Title: Prex1 (Phosphatidylinositol 3,4,5-trisphosphate-dependent Rac exchanger 1 protein) in Mus musculus [Q69ZK0]

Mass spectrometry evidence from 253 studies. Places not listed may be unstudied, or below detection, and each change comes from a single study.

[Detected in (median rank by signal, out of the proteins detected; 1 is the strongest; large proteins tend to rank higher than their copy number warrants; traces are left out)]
  dentate gyrus	#130 of 4700 (1 study)
  alveolar macrophages	#690 of 4000 (1 study)
  monocytic MDSCs	#480 of 1900 (1 study)
  Th17 cells	#890 of 6000 (1 study)
  preosteoclasts	#850 of 5600 (1 study)
  blood myeloid cells	#890 of 6000 (1 study)
  cortical astrocytes	#1000 of 6500 (1 study)
  spinal cord macrophages	#1500 of 8400 (1 study)
  cortical GFP-negative cells	#1100 of 4700 (1 study)
  forebrain	#1400 of 7600 (1 study)
  prefrontal cortex	#1200 of 5600 (4 studies, 640 to 1900)
  thalamus	#1600 of 8800 (1 study)
  activated B cells	#1500 of 7800 (2 studies, 570 to 2400)
  hippocampal slice culture	#720 of 1800 (1 study)
  dorsal root ganglion macrophages	#760 of 1900 (1 study)
  γδT17 cells	#1400 of 6100 (1 study)
  spinal cord neural stem cells	#1300 of 5400 (1 study)
  cortico-hippocampal neurons	#1100 of 3800 (1 study)
  bone marrow-derived macrophages	#1300 of 5100 (11 studies, middle half 640 to 2400)
  N9 microglia	#1500 of 6300 (1 study)
  Hoxb8-derived neutrophils	#1200 of 3900 (1 study)
  lung neutrophils	#1200 of 4000 (2 studies, 950 to 1500)
  natural killer cells	#1400 of 4600 (2 studies, 620 to 2200)
  liver-recruited macrophages	#1400 of 4600 (1 study)
  neural stem cells	#1300 of 4000 (3 studies, 580 to 5200)
  bone marrow neutrophils	#1400 of 3800 (2 studies, 1000 to 1700)
  microglia	#1700 of 6100 (8 studies, middle half 1100 to 2300)
  cytotoxic T cells	#1800 of 6600 (5 studies, 1200 to 2600)
  bone marrow monocytes	#1400 of 4100 (1 study)
  naive CD4+ T cells	#1500 of 4500 (1 study)
  activated splenocytes	#1600 of 5000 (1 study)
  embryonic cerebral cortex	#1800 of 6200 (2 studies, 920 to 2700)
  cerebellum	#1800 of 5700 (8 studies, middle half 1400 to 2000)
  J774A.1 cells	#1800 of 5900 (1 study)
  synovial fluid cells	#1400 of 3100 (1 study)
  MutuDC cells	#2000 of 6400 (1 study)
  cultured microglia	#2100 of 7000 (1 study)
  neocortex	#1800 of 5100 (1 study)
  cortical neurons (Mus musculus with West Nile virus)	#1800 of 4800 (1 study)
  olfactory bulb	#1900 of 5200 (2 studies, 1700 to 2100)
  splenic red pulp macrophages	#2100 of 6400 (1 study)
  BMA3.1A7 cells	#2000 of 5500 (1 study)
  spleen	#2200 of 6600 (11 studies, middle half 2100 to 2800)
  CD4+ T cells	#2300 of 7100 (5 studies, 950 to 3800)
  brain	#2100 of 5700 (34 studies, middle half 1300 to 2800)
  cortical cultures (Mus musculus with Human alphaherpesvirus 1)	#1800 of 4100 (1 study)
  bone marrow-derived dendritic cells	#1500 of 2900 (2 studies)
  cerebral cortex	#2100 of 5600 (12 studies, middle half 1600 to 2700)
  nucleus accumbens	#2100 of 5400 (1 study)
  embryo head	#2500 of 7400 (1 study)
  hippocampal neurons	#2500 of 7300 (2 studies, 2400 to 2600)
  blood progenitor cells	#2700 of 8300 (1 study)
  reticulocytes	#1500 of 2500 (1 study)
  AML cells	#2200 of 5600 (1 study)
  bone marrow-derived dendritic cells (Mus musculus with Murine coronavirus)	#1500 of 2600 (1 study)
  T cells	#2400 of 6100 (3 studies, 2000 to 2600)
  naive CD8+ T cells	#2100 of 4700 (2 studies, 1800 to 2400)
  blood basophils	#1900 of 3700 (1 study)
  astrocytes	#2500 of 6800 (2 studies, 2400 to 2700)
  midbrain	#2200 of 5100 (1 study)
  frontal cortex	#2300 of 5400 (2 studies, 2100 to 2500)
  bone marrow inflammatory monocytes	#2600 of 6700 (1 study)
  B cells	#2700 of 6800 (2 studies, 1600 to 3700)
  Th2 cells	#2700 of 7200 (2 studies, 2300 to 3200)
  cortical cultures	#2100 of 4200 (1 study)
  retina	#2700 of 6700 (2 studies, 2500 to 3000)
  NSC-34 cells	#2700 of 6300 (1 study)
  cortical neurons	#2600 of 6000 (5 studies, 1500 to 4100)
  lymph node T cells	#2800 of 7000 (1 study)
  RAW264.7 cells	#2500 of 5300 (3 studies, 2100 to 2600)
  hippocampus	#2400 of 4800 (28 studies, middle half 1800 to 2600)
  osteoclasts	#2000 of 3400 (1 study)
  CD8+ T cells	#2800 of 6800 (8 studies, middle half 2200 to 3600)
  thymus	#3100 of 7800 (3 studies, 2000 to 3600)
  IMG microglial cells	#3100 of 7700 (2 studies, 2800 to 3400)
  corpus callosum	#2600 of 5100 (2 studies, 2400 to 2800)
  striatum	#2800 of 5800 (6 studies, 1200 to 3600)
  peritoneal mast cells	#2500 of 4700 (1 study)
  T-cell blasts	#2400 of 4100 (1 study)
  cortex	#2700 of 5400 (2 studies, 2000 to 3400)
  spinal cord stem cell cultures	#2600 of 4900 (1 study)
  peritoneal exudate cells	#2600 of 4700 (1 study)
  spleen T cells	#2200 of 3300 (1 study)
  primary neurons	#3600 of 9200 (1 study)
  Hoxb8 progenitor cells	#2600 of 4800 (1 study)
  bone marrow	#3300 of 7600 (2 studies, 3000 to 3600)
  activated CD4+ T cells	#2600 of 4400 (1 study)
  immortalized macrophages	#2700 of 4900 (1 study)
  spleen B cells	#3000 of 5900 (2 studies, 2400 to 3500)
  induced regulatory T cells	#2400 of 3800 (1 study)
  bone marrow pro/pre-B cells	#2500 of 4200 (1 study)
  immortalized bone marrow-derived macrophages	#3000 of 5700 (2 studies, 2300 to 3600)
  hypothalamus	#3200 of 6700 (4 studies, 2400 to 4500)
  posterior presomitic mesoderm	#3400 of 7400 (1 study)
  anterior presomitic mesoderm	#3500 of 7500 (1 study)
  forebrain excitatory neurons	#2800 of 4700 (1 study)
  calvaria	#2800 of 4600 (1 study)
  BV-2 cells	#3700 of 8100 (1 study)
  somites	#3600 of 7500 (1 study)
  peritoneal macrophages	#3400 of 6800 (1 study)
  kidney	#3900 of 8200 (2 studies, 3600 to 4300)
  forearm bone	#3500 of 6400 (1 study)
  dorsal root ganglion	#4200 of 8800 (2 studies, 4000 to 4400)
  Ba/F3 cells	#3200 of 4900 (1 study)
  pelvis	#3600 of 6100 (1 study)
  embryo	#3600 of 5700 (1 study)
  liver	#3800 of 6200 (10 studies, middle half 2800 to 3800)
  hematopoietic progenitor cells	#3900 of 6600 (1 study)
  marginal zone B cells	#3400 of 4900 (1 study)
  femur	#3800 of 6200 (1 study)
  splenic marginal zone B cells	#3400 of 4900 (1 study)
  liver sinusoidal endothelial cells	#3900 of 6500 (1 study)
  MIN6 cells	#4700 of 8300 (1 study)
  lung	#4300 of 6800 (6 studies, 2400 to 6200)
  mini-oocytes	#4100 of 6000 (1 study)
  spermatogonia	#4600 of 7300 (1 study)
  glomeruli	#5400 of 9700 (1 study)
  gonadal white adipocytes	#4800 of 7600 (1 study)
  muscle stem cells	#4800 of 6900 (1 study)

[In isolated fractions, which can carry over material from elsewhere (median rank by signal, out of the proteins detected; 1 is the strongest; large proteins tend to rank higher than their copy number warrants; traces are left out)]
  brain, membranes	#600 of 4300 (2 studies, 550 to 650)
  cerebral cortex, synaptoneurosomes	#880 of 8600 (1 study)
  bone marrow neutrophils, neutrophil extracellular traps	#1200 of 4600 (1 study)
  bone marrow, cytoplasm	#1600 of 7300 (1 study)

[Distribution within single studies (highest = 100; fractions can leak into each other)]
  brain 100, liver 42, kidney 33
  microglia 100, cultured microglia 99, BV-2 cells 29
  brain 100, liver 29, kidney 24
  spleen 100, brain 91, bone marrow 88, lung 49, down to gonadal adipose tissue 38
  dorsal spinal cord 100, dorsal root ganglion 45
  fractions of neural stem cells: cytosol 100, whole 67, nucleus 45
  cerebellum 100, olfactory bulb 72, frontal cortex 53, septum 47, down to striatum 36

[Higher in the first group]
  LPS + IL-4 stimulation vs naive, in primary B cells from mouse lymph nodes, activated in culture: 2.5x (n=3)
  LPS and IL-4 (24 h) vs naive, in CD19+ B cells sorted from lymph nodes of adult C57BL/6 mice: 1.5x (n=3)
  anti-CD40 + IL-4 (40 h) vs naive, in B cells purified from lymph nodes of adult C57BL/6 mice: 2.1x (n=3)
  quizartinib (24 h) vs untreated, in mouse Ba/F3 cells expressing FLT3-ITD with the insertion in the juxtamembrane domain: 1.6x (n=4)
  GATA-2 -77 enhancer mutant vs wild type, in FACS-sorted blood progenitor cells from mice: 1.5x (n=3)
  LPS (10 ng/ml, 24 h) vs untreated, in bone marrow-derived macrophages differentiated in vitro with M-CSF from C57BL/6J mice: 1.6x (n=4)
  lysolecithin lesion at 7 dpi vs no injection, in corpus callosum of mice: 1.6x (n=4)
  lysolecithin lesion at 14 dpi vs no injection, in corpus callosum of mice: 1.9x (n=5)
  day 3 vs day 0 of reprogramming, wild-type, in mouse embryonic fibroblasts and early iPSC colonies during reprogramming with Yamanaka factors: quantified only in WT day 3 (n=3)
  day 3 vs day 0 of reprogramming, CYLD-deficient, in mouse embryonic fibroblasts and early iPSC colonies during reprogramming with Yamanaka factors: quantified only in KO day 3 (n=3)
  wild-type LSD1 rescue vs Lsd1 knockout, in mouse CCE embryonic stem cells: 1.5x (n=4)
  day 4 neutrophils vs day 0 progenitors, control cells, in neutrophils differentiated from mouse Hoxb8 cells for 4 days vs mouse Hoxb8 cell-derived progenitors, before differentiation: 3.7x (n=3)
  extracellular Kdo2-lipid A (1 ng/mL, 24 h) vs untreated, in immortalized bone-marrow-derived macrophages from mice: 1.9x (n=3)
  transfected Kdo2-lipid A (1 ng/mL, 24 h) vs untreated, in immortalized bone-marrow-derived macrophages from mice: 2.4x (n=3)
  Pam3CSK4 priming then transfected Kdo2-lipid A vs untreated, in immortalized bone-marrow-derived macrophages from mice: 1.9x (n=3)
  Pam3CSK4 priming then transfected lipid IVa vs untreated, in immortalized bone-marrow-derived macrophages from mice: 2.3x (n=3)
  CDAHFD vs regular chow, in liver of mice: 1.7x (n=6)
  hepatocyte-specific Atg7 knockout vs control, in cytoplasmic fraction of livers from 3-month-old C57BL/6 mice: 4.5x
  IL-4 vs untreated, in cultured primary mouse mast cells: quantified only in IL-4 (n=4)
  IgE and IL-4 vs untreated, in cultured primary mouse mast cells: quantified only in IgE + IL-4 (n=4)
  IL-4 and IL-33 vs untreated, in cultured primary mouse mast cells: quantified only in IL-4 + IL-33 (n=4)
  IgE, IL-4 and IL-33 vs untreated, in cultured primary mouse mast cells: quantified only in IgE + IL-4 + IL-33 (n=4)
  cerulein-induced acute pancreatitis vs sham, in pancreas of mice: 3x (n=6)
  imiquimod with vehicle gel vs vehicle gel only, in back skin of adult mice: 1.9x (n=6)
  early pachytene vs zygotene spermatocytes, in sorted male germ cells from mouse testis: 1.9x (n=3)

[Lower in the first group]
  rapamycin vs no rapamycin, both with anti-IgM + anti-CD40 + IL-4, in primary B cells from mouse lymph nodes, activated in culture: 1.9x (n=3)
  activated vs naive, in primary B cells from mouse lymph nodes: 11x (n=3)
  anti-IgM (40 h) vs naive, in B cells purified from lymph nodes of adult C57BL/6 mice: 2.7x (n=3)
  anti-IgM + anti-CD40 (40 h) vs naive, in B cells purified from lymph nodes of adult C57BL/6 mice: 2.8x (n=3)
  anti-IgM + anti-CD40 + IL-4 (40 h) vs naive, in B cells purified from lymph nodes of adult C57BL/6 mice: 2.2x (n=3)
  chronic inflammation vs control, in CD11b-low precursors, in Ly6C-high CD11b-low monocytes (homeostatic osteoclast precursors) sorted from bone marrow of mice: 1.5x (n=4)
  CD3/CD28 activation for 24 h vs non-stimulated, empty vector, in primary CD4+ T cells from mice transduced with an empty vector: 1.7x (n=4)
  CD3/CD28 activation for 48 h vs non-stimulated, empty vector, in primary CD4+ T cells from mice transduced with an empty vector: 1.6x (n=4)
  CD3/CD28 stimulation for 48 h vs not stimulated, Foxk1 knockout, in CD8+ T cells from wild-type mice: 1.6x (n=4)
  CYLD-deficient vs wild-type, day 3 of reprogramming, in mouse embryonic fibroblasts and early iPSC colonies during reprogramming with Yamanaka factors: 1.5x (n=3)
  CYLD-deficient vs wild-type, day 4 of reprogramming, in mouse embryonic fibroblasts and early iPSC colonies during reprogramming with Yamanaka factors: 1.8x (n=3)
  Sindbis-eGFP vector (72 h) vs PBS injection, in organotypic hippocampal slice cultures from C57BL/6 mouse pups: 2.7x (n=6)
  lanifibranor (30 mg/kg, 21 days) vs vehicle, in liver of female Lal-/- (lysosomal acid lipase-deficient) mice: 1.6x (n=4)
  Ndufs4 knockout vs non-targeting control, in allograft tumors of mouse melanoma cells grown in C57BL/6 mice: 1.4x (n=4)
  APP NL-G-F knock-in vs wild type, 12 months old, in CD11b-positive microglia isolated from cerebrum of mice: 1.6x (n=3)
  retinoic acid (36 h) vs untreated, in in vitro cultured undifferentiated spermatogonia from mouse testis: 1.5x (n=3)

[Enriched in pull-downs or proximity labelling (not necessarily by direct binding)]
  Anxa1-Cre APEX2 pull-down vs Cre-negative control, Lrrk2 G2019S vehicle, in streptavidin pull-downs of APEX2-biotinylated proteins from the striatum of adult mice with Anxa1-Cre-targeted dopamine axons: quantified only in G2019S vehicle (n=3)
  Anxa1-Cre APEX2 pull-down vs Cre-negative control, Lrrk2 G2019S vehicle, in streptavidin pull-downs of APEX2-biotinylated proteins from the substantia nigra pars compacta of adult mice with Anxa1-Cre-targeted dopamine neurons: 6.5x (n=3)

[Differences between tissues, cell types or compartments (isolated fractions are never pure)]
  isolated brain endothelial cells vs full brain tissue, in Mus musculus: 2.4x lower (n=4)
  cerebellum vs hippocampus, males, in Mus musculus synaptic membranes: 4.1x higher (n=4)
  cerebellum vs frontal cortex, in Mus musculus: 1.8x higher (n=8)
  dorsal spinal cord vs dorsal root ganglia, in Mus musculus: 2.2x higher (n=6)
  kidney vs brain, in Mus musculus: 3.1x lower (n=2)
  kidney vs brain, in Mus musculus: 4.3x lower (n=2)
  liver vs brain, in Mus musculus: 2.4x lower (n=2)
  liver vs brain, in Mus musculus: 3.5x lower (n=2)
  nucleus vs cytosol, in mouse neural stem cells: 2.2x lower (n=4)
  epithelial cell-enriched fraction vs whole jejunum tissue, in Mus musculus: 2.1x higher (n=9)

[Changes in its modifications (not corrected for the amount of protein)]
  S1118 phosphorylation (Q69ZK0): pilocarpine-induced status epilepticus vs mock treatment, both 24 h after, diazepam given to both, in hippocampus of adult male C57BL/6N mice: 1.4x higher (n=4)
  S1143 phosphorylation (Q69ZK0): TrkC D240A;D242A knock-in vs wild type, in cortex of 4-6 week-old mice: 1.5x lower (n=4)
  T432 phosphorylation (Q69ZK0): high KCl (56 mM, 5 min) vs low KCl (5.6 mM, 5 min), in cultured hippocampal neurons from mouse embryos (DIV21): 2.6x higher (n=4)